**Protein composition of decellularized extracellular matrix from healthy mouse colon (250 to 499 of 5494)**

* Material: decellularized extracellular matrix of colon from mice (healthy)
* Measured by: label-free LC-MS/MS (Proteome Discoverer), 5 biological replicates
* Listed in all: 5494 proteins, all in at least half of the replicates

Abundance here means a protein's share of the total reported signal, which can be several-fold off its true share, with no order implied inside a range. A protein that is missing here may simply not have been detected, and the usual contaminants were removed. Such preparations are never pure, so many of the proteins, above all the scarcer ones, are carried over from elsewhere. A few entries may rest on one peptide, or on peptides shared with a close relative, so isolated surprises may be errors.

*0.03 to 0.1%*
gene	name	known_location
Acta1	Actin, alpha skeletal muscle	cytoplasm and cytoskeleton
Atp5f1a	ATP synthase F(1) complex subunit alpha, mitochondrial	mitochondrion and cell membrane
Cenpv	Centromere protein V	chromosome and centromere
Chmp4b	Charged multivesicular body protein 4b	cytoplasm and cytosol
Cnbp	CCHC-type zinc finger nucleic acid binding protein	nucleus and cytoplasm
Col5a2	Collagen alpha-2(V) chain	secreted and extracellular space
Csde1	Cold shock domain-containing protein E1	cytoplasm and stress granule
Cyb5r3	NADH-cytochrome b5 reductase 3	endoplasmic reticulum and mitochondrion
Dsp	Desmoplakin	cell junction and desmosome
Dstn	Destrin	
Eea1	Early endosome antigen 1	cytoplasm and early endosome membrane
Eif3e	Eukaryotic translation initiation factor 3 subunit E	cytoplasm and nucleus
Eno1	Alpha-enolase	cytoplasm and cell membrane
Eprs1	Bifunctional glutamate/proline--tRNA ligase	cytoplasm and cytosol
Gpx4	Phospholipid hydroperoxide glutathione peroxidase GPX4	mitochondrion and cytoplasm
Hnrnpa0	Heterogeneous nuclear ribonucleoprotein A0	nucleus
Hspa1a	Heat shock 70 kDa protein 1A	cytoplasm and nucleus
Hsph1	Heat shock protein 105 kDa	cytoplasm and nucleus
Idh2	Isocitrate dehydrogenase [NADP], mitochondrial	mitochondrion
Iqgap1	Ras GTPase-activating-like protein IQGAP1	cell membrane and nucleus
Itih5	Inter-alpha-trypsin inhibitor heavy chain H5	secreted
Kif5b	Kinesin-1 heavy chain	cytoplasm and cytoskeleton
Krt8	Keratin, type II cytoskeletal 8	cytoplasm and nucleus
Lamc2	Laminin subunit gamma-2	secreted and extracellular space
Lasp1	LIM and SH3 domain protein 1	cytoplasm and cell cortex
Lgals4	Galectin-4	
Lgals9	Galectin-9	cytoplasm and nucleus
Ltbp1	Latent-transforming growth factor beta-binding protein 1	secreted and extracellular space
Mybbp1a	Myb-binding protein 1A	nucleus and nucleolus
Myo1d	Unconventional myosin-Id	cytoplasm and perikaryon
Nsf	Vesicle-fusing ATPase	cytoplasm
Numa1	Nuclear mitotic apparatus protein 1	nucleus and nucleoplasm
Palld	Palladin	cytoplasm and cytoskeleton
Pfkp	ATP-dependent 6-phosphofructokinase, platelet type	cytoplasm
Ptbp1	Polypyrimidine tract-binding protein 1	nucleus
Rab10	Ras-related protein Rab-10	cytoplasmic vesicle membrane and Golgi
Rab11b	Ras-related protein Rab-11B	recycling endosome membrane and cytoplasmic vesicle
Rab14	Ras-related protein Rab-14	recycling endosome and early endosome membrane
Rab8a	Ras-related protein Rab-8A	cell membrane and Golgi
Rac1	Ras-related C3 botulinum toxin substrate 1	cell membrane and melanosome
Raly	RNA-binding protein Raly	nucleus
Ranbp2	E3 SUMO-protein ligase RanBP2	nucleus and nuclear pore complex
Rpl26	Large ribosomal subunit protein uL24	cytoplasm
Rpl35	Large ribosomal subunit protein uL29	cytoplasm
Rpl38	Large ribosomal subunit protein eL38	cytoplasm
Rps14	Small ribosomal subunit protein uS11	cytoplasm and nucleus
Rps25	Small ribosomal subunit protein eS25	cytoplasm
Rps27a	Ubiquitin-ribosomal protein eS31 fusion protein	cytoplasm and nucleus
Rps7	Small ribosomal subunit protein eS7	cytoplasm and cytoskeleton
Rpsa	Small ribosomal subunit protein uS2	cell membrane and cytoplasm
Sbspon	Somatomedin-B and thrombospondin type-1 domain-containing protein	secreted and extracellular space
Sh3d21	SH3 domain-containing protein 21	
Smc2	Structural maintenance of chromosomes protein 2	nucleus and cytoplasm
Sphk2	Sphingosine kinase 2	lysosome and cytoplasm
Sqor	Sulfide:quinone oxidoreductase, mitochondrial	mitochondrion
Stat1	Signal transducer and activator of transcription 1	cytoplasm and nucleus
Svil	Supervillin	cell membrane and cytoplasm
Tbc1d2b	TBC1 domain family member 2B	early endosome
Tes	Testin	cytoplasm and cell junction
Tns2	Tensin-2	cell junction and focal adhesion
Tpm1	Tropomyosin alpha-1 chain	cytoplasm and cytoskeleton
Trim56	E3 ubiquitin-protein ligase TRIM56	cytoplasm
Tuba1a	Tubulin alpha-1A chain	cytoplasm and cytoskeleton
Vtn	Vitronectin	secreted and extracellular space
Vwa1	von Willebrand factor A domain-containing protein 1	secreted and extracellular space
Znf148	Zinc finger protein 148	nucleus
Znf521	Zinc finger protein 521	nucleus

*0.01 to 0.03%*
gene_name	protein	known_location
Abce1	ATP-binding cassette sub-family E member 1	cytoplasm and mitochondrion
Abcf2	ATP-binding cassette sub-family F member 2	
Actn4	Alpha-actinin-4	nucleus and cytoplasm
Akr1b8	Aldose reductase-related protein 2	cytoplasm
Aldh1b1	Aldehyde dehydrogenase X, mitochondrial	mitochondrion
Aldh6a1	Methylmalonate-semialdehyde/malonate-semialdehyde dehydrogenase [acylating], mitochondrial	mitochondrion
Angptl2	Angiopoietin-related protein 2	secreted
Ankrd44	Serine/threonine-protein phosphatase 6 regulatory ankyrin repeat subunit B	
Atp13a1	Endoplasmic reticulum transmembrane helix translocase	endoplasmic reticulum
Aup1	Lipid droplet-regulating VLDL assembly factor AUP1	endoplasmic reticulum and lipid droplet
Axl	Tyrosine-protein kinase receptor UFO	cell membrane
Cage1	Cancer-associated gene 1 protein homolog	
Camk2d	Calcium/calmodulin-dependent protein kinase type II subunit delta	cell membrane and sarcolemma
Camk2g	Calcium/calmodulin-dependent protein kinase type II subunit gamma	sarcoplasmic reticulum membrane
Cand1	Cullin-associated NEDD8-dissociated protein 1	cytoplasm and nucleus
Capzb	F-actin-capping protein subunit beta	cytoplasm and cytoskeleton
Cavin2	Caveolae-associated protein 2	cytoplasm and cytosol
Cc2d1a	Coiled-coil and C2 domain-containing protein 1A	cytoplasm and nucleus
Cdc73	Parafibromin	nucleus
Champ1	Chromosome alignment-maintaining phosphoprotein 1	nucleus and chromosome
Col15a1	Collagen alpha-1(XV) chain	secreted and extracellular space
Col9a1	Collagen alpha-1(IX) chain	secreted and extracellular space
Crip3	Cysteine-rich protein 3	cytoplasm
Cryab	Alpha-crystallin B chain	cytoplasm and cytosol
Dars1	Aspartate--tRNA ligase, cytoplasmic	cytoplasm
Dctn1	Dynactin subunit 1	cytoplasm and cytoskeleton
Ddx1	ATP-dependent RNA helicase DDX1	nucleus and cytoplasm
Ddx5	Probable ATP-dependent RNA helicase DDX5	nucleus and nucleolus
Ddx55	ATP-dependent RNA helicase DDX55	nucleus and nucleoplasm
Dnaja1	DnaJ homolog subfamily A member 1	membrane and cytoplasm
Dnase1	Deoxyribonuclease-1	secreted and zymogen granule
Dpysl2	Dihydropyrimidinase-related protein 2	cytoplasm and cytosol
Dynll2	Dynein light chain 2, cytoplasmic	cytoplasm and cytoskeleton
Ecm1	Extracellular matrix protein 1	secreted and extracellular space
Eef2	Elongation factor 2	cytoplasm and nucleus
Eif2ak2	Interferon-induced, double-stranded RNA-activated protein kinase	cytoplasm and nucleus
Eif2s2	Eukaryotic translation initiation factor 2 subunit 2	cytoplasm and cytosol
Erlin2	Erlin-2	endoplasmic reticulum
FAM120A	Constitutive coactivator of PPAR-gamma-like protein 1	cytoplasm and cell membrane
Farp1	FERM, ARHGEF and pleckstrin domain-containing protein 1	cell membrane and synapse
Fblim1	Filamin-binding LIM protein 1	cell junction and focal adhesion
Fbln1	Fibulin-1	secreted and extracellular space
Fbln2	Fibulin-2	secreted and extracellular space
Filip1	Filamin-A-interacting protein 1	cytoplasm and cytoskeleton
Filip1l	Filamin A-interacting protein 1-like	cytoplasm and membrane
Flot1	Flotillin-1	cell membrane and endosome
Gimap1	GTPase IMAP family member 1	endoplasmic reticulum and Golgi
Git1	ARF GTPase-activating protein GIT1	cytoplasm and presynapse
Gna13	Guanine nucleotide-binding protein subunit alpha-13	membrane and melanosome
Gnao1	Guanine nucleotide-binding protein G(o) subunit alpha	cell membrane and membrane
Gsn	Gelsolin	cytoplasm and cytoskeleton
Gspt1	Eukaryotic peptide chain release factor GTP-binding subunit ERF3A	
H2-K1	H-2 class I histocompatibility antigen, K-B alpha chain	membrane
Hadha	Trifunctional enzyme subunit alpha, mitochondrial	mitochondrion
Hadhb	Trifunctional enzyme subunit beta, mitochondrial	mitochondrion and endoplasmic reticulum
Hdlbp	Vigilin	cytoplasm and nucleus
Hmgcs2	Hydroxymethylglutaryl-CoA synthase, mitochondrial	mitochondrion
Hnrnpa3	Heterogeneous nuclear ribonucleoprotein A3	nucleus
Hnrnpf	Heterogeneous nuclear ribonucleoprotein F	nucleus and nucleoplasm
Hnrnph2	Heterogeneous nuclear ribonucleoprotein H2	nucleus and nucleoplasm
Hnrnpk	Heterogeneous nuclear ribonucleoprotein K	cytoplasm and nucleus
Hnrnpul1	Heterogeneous nuclear ribonucleoprotein U-like protein 1	nucleus
Hsp90ab1	Heat shock protein HSP 90-beta	cytoplasm and melanosome
Hspa12b	Heat shock 70 kDa protein 12B	
Hspa9	Stress-70 protein, mitochondrial	mitochondrion and nucleus
Idh3a	Isocitrate dehydrogenase [NAD] subunit alpha, mitochondrial	mitochondrion
Ikbkb	Inhibitor of nuclear factor kappa-B kinase subunit beta	cytoplasm and nucleus
Itgb1	Integrin beta-1	cell membrane and cell projection
Itih1	Inter-alpha-trypsin inhibitor heavy chain H1	secreted
Jak1	Tyrosine-protein kinase JAK1	endomembrane system
Kcp	Kielin/chordin-like protein	secreted
Kmt2c	Histone-lysine N-methyltransferase 2C	nucleus
Krt19	Keratin, type I cytoskeletal 19	
Lap3	Cytosol aminopeptidase	cytoplasm
Lars1	Leucine--tRNA ligase, cytoplasmic	cytoplasm
Ldb3	LIM domain-binding protein 3	cytoplasm and perinuclear region
Lgals1	Galectin-1	secreted and extracellular space
Limd1	LIM domain-containing protein 1	cytoplasm and nucleus
Loxl1	Lysyl oxidase homolog 1	secreted and extracellular space
Luc7l2	Putative RNA-binding protein Luc7-like 2	nucleus and nucleoplasm
Lyn	Tyrosine-protein kinase Lyn	cell membrane and nucleus
Macf1	Microtubule-actin cross-linking factor 1, isoforms 1/2/3/4	cytoplasm and cytoskeleton
Mars1	Methionine--tRNA ligase, cytoplasmic	cytoplasm and cytosol
Matr3	Matrin-3	nucleus
Mical3	[F-actin]-monooxygenase MICAL3	cytoplasm and cell cortex
Mpeg1	Macrophage-expressed gene 1 protein	cytoplasmic vesicle membrane and cytoplasmic vesicle
Mtch2	Mitochondrial carrier homolog 2	mitochondrion
Mthfd1	C-1-tetrahydrofolate synthase, cytoplasmic	cytoplasm
Mycbp2	E3 ubiquitin-protein ligase MYCBP2	nucleus and cell projection
Myh14	Myosin-14	
Myl12b	Myosin regulatory light chain 12B	
Myo1b	Unconventional myosin-Ib	
Myo1e	Unconventional myosin-Ie	cytoplasm and cell junction
Myo5a	Unconventional myosin-Va	
Nes	Nestin	
Nnt	NAD(P) transhydrogenase, mitochondrial	mitochondrion
Nono	Non-POU domain-containing octamer-binding protein	nucleus and nucleolus
Nup85	Nuclear pore complex protein Nup85	nucleus and nuclear pore complex
Ogdh	2-oxoglutarate dehydrogenase complex component E1	mitochondrion and nucleus
Ogn	Mimecan	secreted and extracellular space
Pcbp2	Poly(rC)-binding protein 2	nucleus and cytoplasm
Pdha1	Pyruvate dehydrogenase E1 component subunit alpha, somatic form, mitochondrial	mitochondrion
Pdk3	[Pyruvate dehydrogenase (acetyl-transferring)] kinase isozyme 3, mitochondrial	mitochondrion
Pdlim4	PDZ and LIM domain protein 4	cytoplasm and cytoskeleton
Pdlim5	PDZ and LIM domain protein 5	postsynaptic density and presynapse
Pfkl	ATP-dependent 6-phosphofructokinase, liver type	cytoplasm
Pfn1	Profilin-1	cytoplasm and cytoskeleton
Pgam5	Serine/threonine-protein phosphatase PGAM5, mitochondrial	mitochondrion
Plg	Plasminogen	secreted
Pml	Protein PML	nucleus and nucleoplasm
Polr2b	DNA-directed RNA polymerase II subunit RPB2	nucleus
Por	NADPH--cytochrome P450 reductase	endoplasmic reticulum
Ppp1ca	Serine/threonine-protein phosphatase PP1-alpha catalytic subunit	cytoplasm and nucleus
Ppp1cb	Serine/threonine-protein phosphatase PP1-beta catalytic subunit	cytoplasm and nucleus
Ppp1r12c	Protein phosphatase 1 regulatory subunit 12C	cytoplasm and cytoskeleton
Prkcb	Protein kinase C beta type	cytoplasm and nucleus
Prkcd	Protein kinase C delta type	cytoplasm and perinuclear region
Psmb10	Proteasome subunit beta type-10	cytoplasm and nucleus
Psmc5	26S proteasome regulatory subunit 8	cytoplasm and nucleus
Psmc6	26S proteasome regulatory subunit 10B	cytoplasm and nucleus
Ptbp3	Polypyrimidine tract-binding protein 3	
Pygb	Glycogen phosphorylase, brain form	
Rab18	Ras-related protein Rab-18	endoplasmic reticulum and Golgi
Rab2a	Ras-related protein Rab-2A	endoplasmic reticulum and melanosome
Rab35	Ras-related protein Rab-35	cell membrane and membrane
Rab3d	Ras-related protein Rab-3D	cell membrane
Rab43	Ras-related protein Rab-43	cytoplasmic vesicle and phagosome
Rab5c	Ras-related protein Rab-5C	cell membrane and early endosome membrane
Rab6a	Ras-related protein Rab-6A	Golgi and cytoplasmic vesicle
Rac2	Ras-related C3 botulinum toxin substrate 2	cytoplasm and membrane
Rars1	Arginine--tRNA ligase, cytoplasmic	cytoplasm and cytosol
Rasa3	Ras GTPase-activating protein 3	
Rassf2	Ras association domain-containing protein 2	nucleus and cytoplasm
Rbm14	RNA-binding protein 14	nucleus and nucleolus
Retnlb	Resistin-like beta	secreted
Ripk1	Receptor-interacting serine/threonine-protein kinase 1	cytoplasm and cell membrane
Ripor1	Rho family-interacting cell polarization regulator 1	cytoplasm and Golgi
Rock2	Rho-associated protein kinase 2	cytoplasm and cell membrane
Rpl19	Large ribosomal subunit protein eL19	cytoplasm
Rpl31	Large ribosomal subunit protein eL31	cytoplasm
Rpl36a	Large ribosomal subunit protein eL42	cytoplasm
Rpl6	Large ribosomal subunit protein eL6	cytoplasm and cytosol
Rpl7a	Large ribosomal subunit protein eL8	cytoplasm
Rpl8	Large ribosomal subunit protein uL2	cytoplasm
Rps17	Small ribosomal subunit protein eS17	cytoplasm and nucleus
Rps29	Small ribosomal subunit protein uS14	cytoplasm and cytosol
Rps6ka1	Ribosomal protein S6 kinase alpha-1	nucleus and cytoplasm
Samm50	Sorting and assembly machinery component 50 homolog	mitochondrion and cytoplasm
Sar1a	Small COPII coat GTPase SAR1A	endoplasmic reticulum and Golgi
Slc25a4	ADP/ATP translocase 1	mitochondrion and membrane
Smarca5	SWI/SNF-related matrix-associated actin-dependent regulator of chromatin subfamily A member 5	nucleus and chromosome
Smarcc2	SWI/SNF complex subunit SMARCC2	nucleus
Smc3	Structural maintenance of chromosomes protein 3	nucleus and chromosome
Snx3	Sorting nexin-3	early endosome and cytoplasmic vesicle
Son	Protein SON	nucleus
Stat3	Signal transducer and activator of transcription 3	cytoplasm and nucleus
Sucla2	Succinate--CoA ligase [ADP-forming] subunit beta, mitochondrial	mitochondrion
Suclg1	Succinate--CoA ligase [ADP/GDP-forming] subunit alpha, mitochondrial	mitochondrion
Sun1	SUN domain-containing protein 1	nucleus and cytoplasmic vesicle
Sun2	SUN domain-containing protein 2	nucleus and endosome membrane
Taf1	Transcription initiation factor TFIID subunit 1	nucleus
Tap1	Antigen peptide transporter 1	endoplasmic reticulum
Tap2	Antigen peptide transporter 2	endoplasmic reticulum
Thbs3	Thrombospondin-3	
Thsd4	Thrombospondin type-1 domain-containing protein 4	secreted and extracellular space
Tkt	Transketolase	
Tln2	Talin-2	cytoplasm and cell junction
Tmcc1	Transmembrane and coiled-coil domains protein 1	endoplasmic reticulum
Tpr	Nucleoprotein TPR	nucleus and nuclear pore complex
Trim28	Transcription intermediary factor 1-beta	nucleus
Trip12	E3 ubiquitin-protein ligase TRIP12	nucleus and nucleoplasm
Tubb4a	Tubulin beta-4A chain	cytoplasm and cytoskeleton
Tyk2	Non-receptor tyrosine-protein kinase TYK2	
U2af1	Splicing factor U2AF 35 kDa subunit	nucleus
Uaca	Uveal autoantigen with coiled-coil domains and ankyrin repeats	nucleus and cytoplasm
Uba1	Ubiquitin-like modifier-activating enzyme 1	cytoplasm and mitochondrion
Uba2	SUMO-activating enzyme subunit 2	cytoplasm and nucleus
Ubr1	E3 ubiquitin-protein ligase UBR1	cytoplasm and cytosol
Ucp3	Putative mitochondrial transporter UCP3	mitochondrion
Vdac3	Non-selective voltage-gated ion channel VDAC3	mitochondrion and membrane
Vwa8	von Willebrand factor A domain-containing protein 8	mitochondrion
Zbtb20	Zinc finger and BTB domain-containing protein 20	nucleus
Znf638	Zinc finger protein 638	nucleus